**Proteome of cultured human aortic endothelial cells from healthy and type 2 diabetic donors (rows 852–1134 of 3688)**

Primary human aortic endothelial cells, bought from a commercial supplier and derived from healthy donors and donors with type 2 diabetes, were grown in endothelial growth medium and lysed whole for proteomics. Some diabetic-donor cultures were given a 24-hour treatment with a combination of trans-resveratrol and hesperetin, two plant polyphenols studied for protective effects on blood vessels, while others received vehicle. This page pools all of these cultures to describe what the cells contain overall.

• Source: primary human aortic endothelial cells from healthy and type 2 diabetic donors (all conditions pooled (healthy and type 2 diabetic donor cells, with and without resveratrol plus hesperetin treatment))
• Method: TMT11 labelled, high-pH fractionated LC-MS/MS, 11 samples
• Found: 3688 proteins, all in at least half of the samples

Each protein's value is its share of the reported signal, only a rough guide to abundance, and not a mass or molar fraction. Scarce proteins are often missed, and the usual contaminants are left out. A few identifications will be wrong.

rank	gene	protein	share (ppm)
852	UBA6	Ubiquitin-like modifier-activating enzyme 6	200
853	ARHGEF1	Rho guanine nucleotide exchange factor 1	200
854	CAT	Catalase	200
855	ATP6V1B2	V-type proton ATPase subunit B, brain isoform	200
856	IFI16	Gamma-interferon-inducible protein 16	200
857	HTRA1	Serine protease HTRA1	200
858	CBR1	Carbonyl reductase [NADPH] 1	200
859	BSG	Basigin	200
860	MARCKSL1	MARCKS-related protein	200
861	PSMD8	26S proteasome non-ATPase regulatory subunit 8	200
862	TIMM44	Mitochondrial import inner membrane translocase subunit TIM44	200
863	GLS	Glutaminase kidney isoform, mitochondrial	200
864	MATR3	Matrin-3	200
865	ARHGAP1	Rho GTPase-activating protein 1	200
866	SNX2	Sorting nexin-2	200
867	PTPN1	Tyrosine-protein phosphatase non-receptor type 1	200
868	SRP14	Signal recognition particle 14 kDa protein	200
869	PDLIM7	PDZ and LIM domain protein 7	200
870	PXDN	Peroxidasin homolog	190
871	PITPNB	Phosphatidylinositol transfer protein beta isoform	190
872	DNAJC3	DnaJ homolog subfamily C member 3	190
873	NNT	NAD(P) transhydrogenase, mitochondrial	190
874	PDHA1	Pyruvate dehydrogenase E1 component subunit alpha, somatic form, mitochondrial	190
875	LMNB2	Lamin-B2	190
876	PPM1F	Protein phosphatase 1F	190
877	GIGYF2	GRB10-interacting GYF protein 2	190
878	GSTK1	Glutathione S-transferase kappa 1	190
879	DLAT	Dihydrolipoyllysine-residue acetyltransferase component of pyruvate dehydrogenase complex, mitochondrial	190
880	SRSF3	Serine/arginine-rich splicing factor 3	190
881	CNP	2',3'-cyclic-nucleotide 3'-phosphodiesterase	190
882	CSTB	Cystatin-B	190
883	NUDT21	Cleavage and polyadenylation specificity factor subunit 5	190
884	MCM3	DNA replication licensing factor MCM3	190
885	DBNL	Drebrin-like protein	190
886	APP	Amyloid-beta precursor protein	190
887	U2AF2	Splicing factor U2AF 65 kDa subunit	190
888	CDV3	Protein CDV3 homolog	190
889	PAPSS2	Bifunctional 3'-phosphoadenosine 5'-phosphosulfate synthase 2	190
890	PHB1	Prohibitin 1	190
891	SMAP	Small acidic protein	190
892	ELOB	Elongin-B	190
893	MTHFD1L	Monofunctional C1-tetrahydrofolate synthase, mitochondrial	190
894	SEC24C	Protein transport protein Sec24C	190
895	NUTF2	Nuclear transport factor 2	190
896	UGDH	UDP-glucose 6-dehydrogenase	190
897	PRDX4	Peroxiredoxin-4	190
898	MCM6	DNA replication licensing factor MCM6	190
899	GPX8	Probable glutathione peroxidase 8	190
900	ACAA2	3-ketoacyl-CoA thiolase, mitochondrial	190
901	LARP1	La-related protein 1	190
902	GPD2	Glycerol-3-phosphate dehydrogenase, mitochondrial	190
903	GNPDA1	Glucosamine-6-phosphate deaminase 1	190
904	TMX1	Thioredoxin-related transmembrane protein 1	190
905	NOMO1	BOS complex subunit NOMO1	190
906	HMOX2	Heme oxygenase 2	190
907	MPST	3-mercaptopyruvate sulfurtransferase	190
908	PEPD	Xaa-Pro dipeptidase	190
909	TPP1	Tripeptidyl-peptidase 1	190
910	LMAN2	Vesicular integral-membrane protein VIP36	180
911	SAR1A	Small COPII coat GTPase SAR1A	180
912	NUMA1	Nuclear mitotic apparatus protein 1	180
913	EIF3E	Eukaryotic translation initiation factor 3 subunit E	180
914	ARRB1	Beta-arrestin-1	180
915	FKBP4	Peptidyl-prolyl cis-trans isomerase FKBP4	180
916	HLA-B	HLA class I histocompatibility antigen, B alpha chain	180
917	DDX19A/DDX19B	ATP-dependent RNA helicase DDX19A	180
918	ACOT7	Cytosolic acyl coenzyme A thioester hydrolase	180
919	HNRNPA3	Heterogeneous nuclear ribonucleoprotein A3	180
920	PSMB4	Proteasome subunit beta type-4	180
921	UPF1	Regulator of nonsense transcripts 1	180
922	PTMS	Parathymosin	180
923	AKR1C3/AKR1C4	Aldo-keto reductase family 1 member C3	180
924	CLTB	Clathrin light chain B	180
925	VAPB	Vesicle-associated membrane protein-associated protein B/C	180
926	UACA	Uveal autoantigen with coiled-coil domains and ankyrin repeats	180
927	TMEM109	Voltage-gated monoatomic cation channel TMEM109	180
928	RANGAP1	Ran GTPase-activating protein 1	180
929	ANGPT2	Angiopoietin-2	180
930	PYGL	Glycogen phosphorylase, liver form	180
931	ITGB3	Integrin beta-3	180
932	PRKACA	cAMP-dependent protein kinase catalytic subunit alpha	180
933	PARP4	Protein mono-ADP-ribosyltransferase PARP4	180
934	DAP	Death-associated protein 1	180
935	POR	NADPH--cytochrome P450 reductase	180
936	MAT2A	S-adenosylmethionine synthase isoform type-2	180
937	SEC24D	Protein transport protein Sec24D	180
938	MAP4K4	Mitogen-activated protein kinase kinase kinase kinase 4	180
939	GFM1	Elongation factor G, mitochondrial	180
940	TOR1AIP1	Torsin-1A-interacting protein 1	180
941	CDC42BPB	Serine/threonine-protein kinase MRCK beta	170
942	SUB1	Activated RNA polymerase II transcriptional coactivator p15	170
943	ATP1B3	Sodium/potassium-transporting ATPase subunit beta-3	170
944	PFKM	ATP-dependent 6-phosphofructokinase, muscle type	170
945	TPP2	Tripeptidyl-peptidase 2	170
946	CLINT1	Clathrin interactor 1	170
947	SRSF7	Serine/arginine-rich splicing factor 7	170
948	EIF3F	Eukaryotic translation initiation factor 3 subunit F	170
949	ATAD3A/ATAD3B	ATPase family AAA domain-containing protein 3A	170
950	MAP2K1	Dual specificity mitogen-activated protein kinase kinase 1	170
951	EPB41L2	Band 4.1-like protein 2	170
952	ETF1	Eukaryotic peptide chain release factor subunit 1	170
953	GIMAP4	GTPase IMAP family member 4	170
954	PDHB	Pyruvate dehydrogenase E1 component subunit beta, mitochondrial	170
955	GOT1	Aspartate aminotransferase, cytoplasmic	170
956	SPAG9	C-Jun-amino-terminal kinase-interacting protein 4	170
957	RPLP1	Large ribosomal subunit protein P1	170
958	NSDHL	Sterol-4-alpha-carboxylate 3-dehydrogenase, decarboxylating	170
959	NLN	Neurolysin, mitochondrial	170
960	RCN2	Reticulocalbin-2	170
961	TAF15	TATA-binding protein-associated factor 2N	170
962	VPS4A	Vacuolar protein sorting-associated protein 4A	170
963	EIF1AX/EIF1AY	Eukaryotic translation initiation factor 1A, X-chromosomal	170
964	UBA2	SUMO-activating enzyme subunit 2	170
965	MMRN1	Multimerin-1	170
966	ATIC	Bifunctional purine biosynthesis protein ATIC	170
967	GATD3	Glutamine amidotransferase-like class 1 domain-containing protein 3, mitochondrial	170
968	RPS15	Small ribosomal subunit protein uS19	160
969	IGF2BP3	Insulin-like growth factor 2 mRNA-binding protein 3	160
970	PITPNA	Phosphatidylinositol transfer protein alpha isoform	160
971	CAPRIN1	Caprin-1	160
972	GLRX3	Glutaredoxin-3	160
973	ESAM	Endothelial cell-selective adhesion molecule	160
974	DAB2	Disabled homolog 2	160
975	TTYH3	Protein tweety homolog 3	160
976	TFG	Protein TFG	160
977	SRP9	Signal recognition particle 9 kDa protein	160
978	GMPS	GMP synthase [glutamine-hydrolyzing]	160
979	PSMD10	26S proteasome non-ATPase regulatory subunit 10	160
980	ALDOC	Fructose-bisphosphate aldolase C	160
981	MYH14	Myosin-14	160
982	ATP5MG	ATP synthase F(0) complex subunit g, mitochondrial	160
983	GOLGB1	Golgin subfamily B member 1	160
984	NUP93	Nuclear pore complex protein Nup93	160
985	SUCLA2	Succinate--CoA ligase [ADP-forming] subunit beta, mitochondrial	160
986	DDT/DDTL	D-dopachrome decarboxylase	160
987	MAP2	Microtubule-associated protein 2	160
988	APEH	Acylamino-acid-releasing enzyme	160
989	PIK3C2A	Phosphatidylinositol 4-phosphate 3-kinase C2 domain-containing subunit alpha	160
990	CSNK2B	Casein kinase II subunit beta	160
991	ARL6IP5	PRA1 family protein 3	160
992	GNPNAT1	Glucosamine 6-phosphate N-acetyltransferase	160
993	STAT3	Signal transducer and activator of transcription 3	160
994	COPZ1	Coatomer subunit zeta-1	160
995	STK10	Serine/threonine-protein kinase 10	160
996	STAT1	Signal transducer and activator of transcription 1-alpha/beta	160
997	MESD	LRP chaperone MESD	160
998	SPTLC1	Serine palmitoyltransferase 1	160
999	PCYOX1	Prenylcysteine oxidase 1	160
1000	CARS1	Cysteine--tRNA ligase, cytoplasmic	160
1001	TXNDC12	Thioredoxin domain-containing protein 12	160
1002	ACAT2	Acetyl-CoA acetyltransferase, cytosolic	160
1003	RASIP1	Ras-interacting protein 1	160
1004	CYRIB	CYFIP-related Rac1 interactor B	160
1005	LIMA1	LIM domain and actin-binding protein 1	160
1006	SNRPG/SNRPGP15	Small nuclear ribonucleoprotein G	150
1007	CPPED1	Serine/threonine-protein phosphatase CPPED1	150
1008	AP1B1	AP-1 complex subunit beta-1	150
1009	TMED9	Transmembrane emp24 domain-containing protein 9	150
1010	VDAC2	Non-selective voltage-gated ion channel VDAC2	150
1011	USP7	Ubiquitin carboxyl-terminal hydrolase 7	150
1012	HEBP1	Heme-binding protein 1	150
1013	PABPC4	Polyadenylate-binding protein 4	150
1014	F11R	Junctional adhesion molecule A	150
1015	ICAM2	Intercellular adhesion molecule 2	150
1016	IGF2BP2	Insulin-like growth factor 2 mRNA-binding protein 2	150
1017	SORBS2	Sorbin and SH3 domain-containing protein 2	150
1018	PRKAR2A	cAMP-dependent protein kinase type II-alpha regulatory subunit	150
1019	SRPRB	Signal recognition particle receptor subunit beta	150
1020	API5	Apoptosis inhibitor 5	150
1021	UGP2	UTP--glucose-1-phosphate uridylyltransferase	150
1022	AKR7A2	Aflatoxin B1 aldehyde reductase member 2	150
1023	SRI	Sorcin	150
1024	SLC3A2	Amino acid transporter heavy chain SLC3A2	150
1025	WASHC2A	WASH complex subunit 2A	150
1026	LRRC47	Leucine-rich repeat-containing protein 47	150
1027	ACSL4	Long-chain-fatty-acid--CoA ligase 4	150
1028	PPP2CA	Serine/threonine-protein phosphatase 2A catalytic subunit alpha isoform	150
1029	HOMER3	Homer protein homolog 3	150
1030	LYPLA2	Acyl-protein thioesterase 2	150
1031	PRKAR2B	cAMP-dependent protein kinase type II-beta regulatory subunit	150
1032	GSS	Glutathione synthetase	150
1033	TXLNA	Alpha-taxilin	150
1034	DYNC1LI2	Cytoplasmic dynein 1 light intermediate chain 2	150
1035	STING1	Stimulator of interferon genes protein	150
1036	PACSIN2	Protein kinase C and casein kinase substrate in neurons protein 2	150
1037	RPL22	Large ribosomal subunit protein eL22	150
1038	ATP6V1C1	V-type proton ATPase subunit C 1	150
1039	SURF4	Surfeit locus protein 4	150
1040	NDUFA7	NADH dehydrogenase [ubiquinone] 1 alpha subcomplex subunit 7	150
1041	STX12	Syntaxin-12	150
1042	OSBP	Oxysterol-binding protein 1	150
1043	GNB2	Guanine nucleotide-binding protein G(I)/G(S)/G(T) subunit beta-2	150
1044	RPA1	Replication protein A 70 kDa DNA-binding subunit	150
1045	KYAT3	Kynurenine--oxoglutarate transaminase 3	150
1046	AIMP1	Aminoacyl tRNA synthase complex-interacting multifunctional protein 1	150
1047	IMPDH2	Inosine-5'-monophosphate dehydrogenase 2	150
1048	PPA2	Inorganic pyrophosphatase 2, mitochondrial	140
1049	PSMD4	26S proteasome non-ATPase regulatory subunit 4	140
1050	PSMB6	Proteasome subunit beta type-6	140
1051	GRPEL1	GrpE protein homolog 1, mitochondrial	140
1052	BUB3	Mitotic checkpoint protein BUB3	140
1053	PRCP	Lysosomal Pro-X carboxypeptidase	140
1054	LIMS1	LIM and senescent cell antigen-like-containing domain protein 1	140
1055	TWF2	Twinfilin-2	140
1056	PSMD5	26S proteasome non-ATPase regulatory subunit 5	140
1057	HMGCS1	Hydroxymethylglutaryl-CoA synthase, cytoplasmic	140
1058	FDXR	NADPH:adrenodoxin oxidoreductase, mitochondrial	140
1059	MTPN	Myotrophin	140
1060	PFDN2	Prefoldin subunit 2	140
1061	SRSF5	Serine/arginine-rich splicing factor 5	140
1062	PGRMC2	Membrane-associated progesterone receptor component 2	140
1063	COX4I1	Cytochrome c oxidase subunit 4 isoform 1, mitochondrial	140
1064	PDCD5	Programmed cell death protein 5	140
1065	USP9X	Ubiquitin carboxyl-terminal hydrolase 9X	140
1066	SEC23IP	SEC23-interacting protein	140
1067	SNRPB/SNRPN	Small nuclear ribonucleoprotein-associated proteins B and B'	140
1068	RAB18	Ras-related protein Rab-18	140
1069	SSR4	Translocon-associated protein subunit delta	140
1070	STAG2	Cohesin subunit SA-2	140
1071	DOCK6	Dedicator of cytokinesis protein 6	140
1072	PML	Protein PML	140
1073	FUS	RNA-binding protein FUS	140
1074	TIE1	Tyrosine-protein kinase receptor Tie-1	140
1075	RAE1	mRNA export factor RAE1	140
1076	CKAP5	Cytoskeleton-associated protein 5	140
1077	EIF3K	Eukaryotic translation initiation factor 3 subunit K	140
1078	UBE2K	Ubiquitin-conjugating enzyme E2 K	140
1079	PICALM	Phosphatidylinositol-binding clathrin assembly protein	140
1080	RBMX/RBMXL1	RNA-binding motif protein, X chromosome	140
1081	B2M	Beta-2-microglobulin	140
1082	ARHGEF7	Rho guanine nucleotide exchange factor 7	140
1083	CUL2	Cullin-2	140
1084	EIF3I	Eukaryotic translation initiation factor 3 subunit I	140
1085	SF3A3	Splicing factor 3A subunit 3	140
1086	CNN2	Calponin-2	140
1087	COL8A1	Collagen alpha-1(VIII) chain	140
1088	SARNP	SAP domain-containing ribonucleoprotein	140
1089	WDFY1	WD repeat and FYVE domain-containing protein 1	140
1090	PAFAH1B2	Platelet-activating factor acetylhydrolase IB subunit alpha2	140
1091	PLXNA2	Plexin-A2	140
1092	GNAQ	Guanine nucleotide-binding protein G(q) subunit alpha	140
1093	HNRNPR	Heterogeneous nuclear ribonucleoprotein R	140
1094	RDH11	Retinol dehydrogenase 11	140
1095	NAGK	N-acetyl-D-glucosamine kinase	140
1096	H1-10	Histone H1.10	140
1097	NMT1	Glycylpeptide N-tetradecanoyltransferase 1	140
1098	ITGA3	Integrin alpha-3	140
1099	GPX4	Phospholipid hydroperoxide glutathione peroxidase GPX4	140
1100	ABCF1	ATP-binding cassette sub-family F member 1	140
1101	DDAH1	N(G),N(G)-dimethylarginine dimethylaminohydrolase 1	130
1102	G3BP2	Ras GTPase-activating protein-binding protein 2	130
1103	RAB32	Ras-related protein Rab-32	130
1104	GGH	Gamma-glutamyl hydrolase	130
1105	HADH	Hydroxyacyl-coenzyme A dehydrogenase, mitochondrial	130
1106	PSME2	Proteasome activator complex subunit 2	130
1107	PDIA5	Protein disulfide-isomerase A5	130
1108	TCOF1	Treacle protein	130
1109	HNRNPLL	Heterogeneous nuclear ribonucleoprotein L-like	130
1110	LYPLA1	Acyl-protein thioesterase 1	130
1111	ERLIN1	Erlin-1	130
1112	PSMB3	Proteasome subunit beta type-3	130
1113	UBE2I	SUMO-conjugating enzyme UBC9	130
1114	HINT1	Adenosine 5'-monophosphoramidase HINT1	130
1115	NAP1L4	Nucleosome assembly protein 1-like 4	130
1116	CFL2	Cofilin-2	130
1117	TECR	Very-long-chain enoyl-CoA reductase	130
1118	ITGA10	Integrin alpha-10	130
1119	NEDD8	Ubiquitin-like protein NEDD8	130
1120	SRPRA	Signal recognition particle receptor subunit alpha	130
1121	ARL1	ADP-ribosylation factor-like protein 1	130
1122	RPS26/RPS26P11	Small ribosomal subunit protein eS26	130
1123	GFPT1	Glutamine--fructose-6-phosphate aminotransferase [isomerizing] 1	130
1124	EIF3D	Eukaryotic translation initiation factor 3 subunit D	130
1125	FLOT1	Flotillin-1	130
1126	BMX	Cytoplasmic tyrosine-protein kinase BMX	130
1127	RAB35	Ras-related protein Rab-35	130
1128	SEC62	Translocation protein SEC62	130
1129	VAMP3	Vesicle-associated membrane protein 3	130
1130	TGOLN2	Trans-Golgi network integral membrane protein 2	130
1131	SSR1	Translocon-associated protein subunit alpha	130
1132	NPLOC4	Nuclear protein localization protein 4 homolog	130
1133	ME2	NAD-dependent malic enzyme, mitochondrial	130
1134	KPNA4	Importin subunit alpha-3	130